## Arabidopsis thaliana AT3g17900/MEB5_12 (At3g17900)

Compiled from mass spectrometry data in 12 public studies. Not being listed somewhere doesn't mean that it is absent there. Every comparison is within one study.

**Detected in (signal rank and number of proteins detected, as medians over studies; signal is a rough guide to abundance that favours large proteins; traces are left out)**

- seedling | no. 2900 of 5600 (6 studies, 2300 to 3800)
- root | no. 3600 of 7100 (2 studies, 3300 to 3900)
- seed | no. 4300 of 7800 (1 study)
- whole plant | no. 4400 of 7700 (2 studies, 2300 to 6600)

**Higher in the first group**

- nitrogen starvation vs control with nitrogen, in Arabidopsis thaliana Col-0 plants: 1.8x (n=4)

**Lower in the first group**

- Cvi-0 vs Col-0, imbibed seeds, monosomal fraction, in seeds of Arabidopsis thaliana accession Cvi-0 vs seeds of Arabidopsis thaliana accession Col-0: 3.3x (n=3)
- Cvi-0 vs Col-0, imbibed seeds, polysomal fraction, in seeds of Arabidopsis thaliana accession Cvi-0 vs seeds of Arabidopsis thaliana accession Col-0: 3.3x (n=3)
- 72 h white light vs 0 h (etiolated), in whole seedlings of Arabidopsis thaliana Col-0 grown 3 days in the dark: 1.7x (n=3)
- 96 h white light vs 0 h (etiolated), in whole seedlings of Arabidopsis thaliana Col-0 grown 3 days in the dark: 1.8x (n=3)
- carbon starvation vs control with carbon, in Arabidopsis thaliana Col-0 plants: 7.1x (n=4)
- carbon starvation vs control with carbon, in atg5 knockout, in Arabidopsis thaliana plants: 1.7x (n=4)
- carbon starvation vs control with carbon, in atg8 nine-gene mutant, in Arabidopsis thaliana plants: 3.4x (n=4)